## PE 16:1_14:0

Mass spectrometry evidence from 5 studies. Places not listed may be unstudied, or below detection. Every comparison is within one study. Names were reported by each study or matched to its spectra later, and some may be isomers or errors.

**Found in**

  bone (Homo sapiens)	1 study
  feces (Homo sapiens)	1 study
  MIA PaCa-2 cells (Homo sapiens)	1 study
  RCC4 cells (Homo sapiens)	1 study
  adipocyte spheroids (Homo sapiens)	1 study